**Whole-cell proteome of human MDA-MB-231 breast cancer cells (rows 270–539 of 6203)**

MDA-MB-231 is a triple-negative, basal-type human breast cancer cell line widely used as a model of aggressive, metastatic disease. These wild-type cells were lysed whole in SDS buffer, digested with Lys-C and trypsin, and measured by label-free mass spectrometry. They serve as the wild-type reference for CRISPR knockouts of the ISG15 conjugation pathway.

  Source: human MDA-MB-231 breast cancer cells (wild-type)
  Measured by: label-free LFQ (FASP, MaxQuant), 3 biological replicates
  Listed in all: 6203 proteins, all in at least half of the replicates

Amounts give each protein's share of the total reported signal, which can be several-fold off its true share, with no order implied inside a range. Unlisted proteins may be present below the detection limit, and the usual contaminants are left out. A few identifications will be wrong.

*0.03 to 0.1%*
symbol,protein
AARS1,"Alanine--tRNA ligase, cytoplasmic"
ACADVL,"Very long-chain specific acyl-CoA dehydrogenase, mitochondrial"
ACO1,Cytoplasmic aconitate hydratase
ACO2,"Aconitate hydratase, mitochondrial"
ACTR2,Actin-related protein 2
ACTR3,Actin-related protein 3
AKR1A1,Aldo-keto reductase family 1 member A1
ANP32B,Acidic leucine-rich nuclear phosphoprotein 32 family member B
AP2A1,AP-2 complex subunit alpha-1
AP2B1,AP-2 complex subunit beta
APEX1,DNA repair nuclease/redox regulator APEX1
APMAP,Adipocyte plasma membrane-associated protein
ARCN1,Coatomer subunit delta
ARF1/ARF3,ADP-ribosylation factor 1
ARF4,ADP-ribosylation factor 4
ARPC2,Actin-related protein 2/3 complex subunit 2
ASS1,Argininosuccinate synthase
ATIC,Bifunctional purine biosynthesis protein ATIC
ATP1B1,Sodium/potassium-transporting ATPase subunit beta-1
ATP2A2,Sarcoplasmic/endoplasmic reticulum calcium ATPase 2
ATP2B1,Plasma membrane calcium-transporting ATPase 1
ATP5PO,"ATP synthase peripheral stalk subunit OSCP, mitochondrial"
BAG6,Large proline-rich protein BAG6
BANF1,Barrier-to-autointegration factor
BCAP31,B-cell receptor-associated protein 31
BSG,Basigin
C1QBP,"Complement component 1 Q subcomponent-binding protein, mitochondrial"
CACYBP,Calcyclin-binding protein
CAND1,Cullin-associated NEDD8-dissociated protein 1
CAPG,Macrophage-capping protein
CAPN1,Calpain-1 catalytic subunit
CAPRIN1,Caprin-1
CAPZB,F-actin-capping protein subunit beta
CAST,Calpastatin
CAV1,Caveolin-1
CAVIN1,Caveolae-associated protein 1
CDC37,Hsp90 co-chaperone Cdc37
CDCP1,CUB domain-containing protein 1
CDK1,Cyclin-dependent kinase 1
CHCHD3,MICOS complex subunit MIC19
CLIC4,Chloride intracellular channel protein 4
COLGALT1,Procollagen galactosyltransferase 1
COPB2,Coatomer subunit beta'
COPG1,Coatomer subunit gamma-1
CORO1C,Coronin-1C
CPNE3,Copine-3
CS,"Citrate synthase, mitochondrial"
CSTB,Cystatin-B
CTTN,Src substrate cortactin
CYB5R3,NADH-cytochrome b5 reductase 3
DDB1,DNA damage-binding protein 1
DDX21,Nucleolar RNA helicase 2
DDX3X,ATP-dependent RNA helicase DDX3X
DDX5,Probable ATP-dependent RNA helicase DDX5
DEK,Protein DEK
DHX15,ATP-dependent RNA helicase DHX15
ECPAS,Proteasome adapter and scaffold protein ECM29
EEA1,Early endosome antigen 1
EFTUD2,116 kDa U5 small nuclear ribonucleoprotein component
EIF2S1,Eukaryotic translation initiation factor 2 subunit 1
EIF2S3/EIF2S3B,Eukaryotic translation initiation factor 2 subunit 3
EIF3B,Eukaryotic translation initiation factor 3 subunit B
EIF3C/EIF3CL,Eukaryotic translation initiation factor 3 subunit C
EIF3E,Eukaryotic translation initiation factor 3 subunit E
EIF4A3,Eukaryotic initiation factor 4A-III
EIF4H,Eukaryotic translation initiation factor 4H
EIF5B,Eukaryotic translation initiation factor 5B
ELAVL1,ELAV-like protein 1
ERO1A,ERO1-like protein alpha
ERP29,Endoplasmic reticulum resident protein 29
ESYT1,Extended synaptotagmin-1
FAU,Ubiquitin-like FUBI-ribosomal protein eS30 fusion protein
FBL,rRNA 2'-O-methyltransferase fibrillarin
FKBP1A,Peptidyl-prolyl cis-trans isomerase FKBP1A
FKBP4,Peptidyl-prolyl cis-trans isomerase FKBP4
FTH1,Ferritin heavy chain
FUS,RNA-binding protein FUS
GART,Trifunctional purine biosynthetic protein adenosine-3
GBE1,"1,4-alpha-glucan-branching enzyme"
GDI1,Rab GDP dissociation inhibitor alpha
GLO1,Lactoylglutathione lyase
GNAI2,Guanine nucleotide-binding protein G(i) subunit alpha-2
GNB1,Guanine nucleotide-binding protein G(I)/G(S)/G(T) subunit beta-1
GOT1,"Aspartate aminotransferase, cytoplasmic"
GSN,Gelsolin
H2BC21/H2BC3/H2BC17/…,Histone H2B type 2-E
H3-7,Histone H3-7
H3C15,Histone H3.2
HADHA,"Trifunctional enzyme subunit alpha, mitochondrial"
HDGF,Hepatoma-derived growth factor
HLA-B,"HLA class I histocompatibility antigen, B alpha chain"
HLA-DRA,"HLA class II histocompatibility antigen, DR alpha chain"
HMGA1,High mobility group protein HMG-I/HMG-Y
HMGB1,High mobility group protein B1
HNRNPC,Heterogeneous nuclear ribonucleoproteins C1/C2
HNRNPDL,Heterogeneous nuclear ribonucleoprotein D-like
HNRNPH3,Heterogeneous nuclear ribonucleoprotein H3
HPCAL1,Hippocalcin-like protein 1
HPRT1,Hypoxanthine-guanine phosphoribosyltransferase
HSP90AB4P,Putative heat shock protein HSP 90-beta 4
HSPA6/HSPA7,Heat shock 70 kDa protein 6
HSPH1,Heat shock protein 105 kDa
ICAM1,Intercellular adhesion molecule 1
IGF2R,Cation-independent mannose-6-phosphate receptor
ILF2,Interleukin enhancer-binding factor 2
IPO4,Importin-4
IPO7,Importin-7
ITPR3,"Inositol 1,4,5-trisphosphate-gated calcium channel ITPR3"
KARS1,Lysine--tRNA ligase
KHSRP,Far upstream element-binding protein 2
KIF5B,Kinesin-1 heavy chain
LAP3,Cytosol aminopeptidase
LMNB1,Lamin-B1
LMNB2,Lamin-B2
LONP1,"Lon protease homolog, mitochondrial"
LRRC59,Leucine-rich repeat-containing protein 59
LTA4H,Leukotriene A-4 hydrolase
MACF1,Microtubule actin crosslinking factor 1
MACROH2A1,Core histone macro-H2A.1
MAPRE1,Microtubule-associated protein RP/EB family member 1
MARS1,"Methionine--tRNA ligase, cytoplasmic"
MDH1,"Malate dehydrogenase, cytoplasmic"
MT-CO2,Cytochrome c oxidase subunit 2
MYBBP1A,Myb-binding protein 1A
MYO1C,Unconventional myosin-Ic
NAA15,"N-alpha-acetyltransferase 15, NatA auxiliary subunit"
NACA,Nascent polypeptide-associated complex subunit alpha
NASP,Nuclear autoantigenic sperm protein
NDRG1,Protein NDRG1
NFKB2,Nuclear factor NF-kappa-B p100 subunit
NIBAN2,Protein Niban 2
NONO,Non-POU domain-containing octamer-binding protein
NOP56,Nucleolar protein 56
NOP58,Nucleolar protein 58
OGDH,2-oxoglutarate dehydrogenase complex component E1
PA2G4,Proliferation-associated protein 2G4
PABPC4,Polyadenylate-binding protein 4
PAFAH1B3,Platelet-activating factor acetylhydrolase IB subunit alpha1
PAK2,Serine/threonine-protein kinase PAK 2
PARK7,Parkinson disease protein 7
PARP1,Poly [ADP-ribose] polymerase 1
PC,"Pyruvate carboxylase, mitochondrial"
PCBP2,Poly(rC)-binding protein 2
PCNA,Proliferating cell nuclear antigen
PDIA6,Protein disulfide-isomerase A6
PGD,"6-phosphogluconate dehydrogenase, decarboxylating"
PHGDH,D-3-phosphoglycerate dehydrogenase
PLAA,Phospholipase A-2-activating protein
PLIN3,Perilipin-3
PLP2,Proteolipid protein 2
PLS3,Plastin-3
PPA1,Inorganic pyrophosphatase
PPP1CA,Serine/threonine-protein phosphatase PP1-alpha catalytic subunit
PPP2CB,Serine/threonine-protein phosphatase 2A catalytic subunit beta isoform
PRDX2,Peroxiredoxin-2
PRDX3,"Thioredoxin-dependent peroxide reductase, mitochondrial"
PRDX4,Peroxiredoxin-4
PRDX5,"Peroxiredoxin-5, mitochondrial"
PRMT1,Protein arginine N-methyltransferase 1
PRPF8,Pre-mRNA-processing-splicing factor 8
PSAP,Prosaposin
PSMA2,Proteasome subunit alpha type-2
PSMA4,Proteasome subunit alpha type-4
PSMA5,Proteasome subunit alpha type-5
PSMA6,Proteasome subunit alpha type-6
PSMA7,Proteasome subunit alpha type-7
PSMB1,Proteasome subunit beta type-1
PSMB5,Proteasome subunit beta type-5
PSMC1,26S proteasome regulatory subunit 4
PSMC2,26S proteasome regulatory subunit 7
PSMC3,26S proteasome regulatory subunit 6A
PSMC5,26S proteasome regulatory subunit 8
PSMC6,26S proteasome regulatory subunit 10B
PSMD1,26S proteasome non-ATPase regulatory subunit 1
PSMD11,26S proteasome non-ATPase regulatory subunit 11
PSMD13,26S proteasome non-ATPase regulatory subunit 13
PSMD3,26S proteasome non-ATPase regulatory subunit 3
PSME2,Proteasome activator complex subunit 2
PTGES3,Prostaglandin E synthase 3
PYGB,"Glycogen phosphorylase, brain form"
QARS1,Glutamine--tRNA ligase
RAB11B/RAB11A,Ras-related protein Rab-11B
RAB7A,Ras-related protein Rab-7a
RAC1/RAC3,Ras-related C3 botulinum toxin substrate 1
RANBP1,Ran-specific GTPase-activating protein
RANBP2,E3 SUMO-protein ligase RanBP2
RANGAP1,Ran GTPase-activating protein 1
RBBP7,Histone-binding protein RBBP7
RBM3,RNA-binding protein 3
RBMX,"RNA-binding motif protein, X chromosome"
RHOA,Transforming protein RhoA
RPL10/RPL10L,Large ribosomal subunit protein uL16
RPL11,Large ribosomal subunit protein uL5
RPL13A,Large ribosomal subunit protein uL13
RPL14,Large ribosomal subunit protein eL14
RPL15,Large ribosomal subunit protein eL15
RPL17,Large ribosomal subunit protein uL22
RPL18A,Large ribosomal subunit protein eL20
RPL19,Large ribosomal subunit protein eL19
RPL21,Large ribosomal subunit protein eL21
RPL22,Large ribosomal subunit protein eL22
RPL23,Large ribosomal subunit protein uL14
RPL23A,Large ribosomal subunit protein uL23
RPL24,Large ribosomal subunit protein eL24
RPL26,Large ribosomal subunit protein uL24
RPL27,Large ribosomal subunit protein eL27
RPL27A,Large ribosomal subunit protein uL15
RPL28,Large ribosomal subunit protein eL28
RPL31,Large ribosomal subunit protein eL31
RPL32,Large ribosomal subunit protein eL32
RPL34,Large ribosomal subunit protein eL34
RPL9,Large ribosomal subunit protein uL6
RPN2,Dolichyl-diphosphooligosaccharide--protein glycosyltransferase subunit 2
RPS12,Small ribosomal subunit protein eS12
RPS13,Small ribosomal subunit protein uS15
RPS14,Small ribosomal subunit protein uS11
RPS15A,Small ribosomal subunit protein uS8
RPS16,Small ribosomal subunit protein uS9
RPS17,Small ribosomal subunit protein eS17
RPS19,Small ribosomal subunit protein eS19
RPS20,Small ribosomal subunit protein uS10
RPS25,Small ribosomal subunit protein eS25
RPS28,Small ribosomal subunit protein eS28
RRBP1,Ribosome-binding protein 1
RUVBL1,RuvB-like 1
RUVBL2,RuvB-like 2
S100A10,Protein S100-A10
SARS1,"Serine--tRNA ligase, cytoplasmic"
SEPTIN2,Septin-2
SEPTIN7,Septin-7
SEPTIN9,Septin-9
SERPINE1,Plasminogen activator inhibitor 1
SERPINH1,Serpin H1
SF3B1,Splicing factor 3B subunit 1
SF3B2,Splicing factor 3B subunit 2
SFN,14-3-3 protein sigma
SFPQ,"Splicing factor, proline- and glutamine-rich"
SH3BGRL3,SH3 domain-binding glutamic acid-rich-like protein 3
SHMT2,"Serine hydroxymethyltransferase, mitochondrial"
SLC25A24,Mitochondrial adenyl nucleotide antiporter SLC25A24
SLC25A5,ADP/ATP translocase 2
SLC2A1,"Solute carrier family 2, facilitated glucose transporter member 1"
SLC3A2,Amino acid transporter heavy chain SLC3A2
SNRNP200,U5 small nuclear ribonucleoprotein 200 kDa helicase
SQSTM1,Sequestosome-1
SRRM2,Serine/arginine repetitive matrix protein 2
SRSF1,Serine/arginine-rich splicing factor 1
SRSF3,Serine/arginine-rich splicing factor 3
SRSF7,Serine/arginine-rich splicing factor 7
SSRP1,FACT complex subunit SSRP1
SUPT16H,FACT complex subunit SPT16
TMPO,"Lamina-associated polypeptide 2, isoform alpha"
TNPO1,Transportin-1
TOP2A,DNA topoisomerase 2-alpha
TPR,Nucleoprotein TPR
TPT1,Translationally-controlled tumor protein
TRIM28,Transcription intermediary factor 1-beta
TUBA1A,Tubulin alpha-1A chain
TUBB8/TUBB8B,Tubulin beta-8 chain
U2AF2,Splicing factor U2AF 65 kDa subunit
UBQLN1,Ubiquilin-1
UBR4,E3 ubiquitin-protein ligase UBR4
UQCRC2,"Cytochrome b-c1 complex subunit 2, mitochondrial"
USO1,General vesicular transport factor p115
USP14,Ubiquitin carboxyl-terminal hydrolase 14
USP47,Ubiquitin carboxyl-terminal hydrolase 47
VAPA,Vesicle-associated membrane protein-associated protein A
VPS35,Vacuolar protein sorting-associated protein 35
WARS1,"Tryptophan--tRNA ligase, cytoplasmic"
XPO1,Exportin-1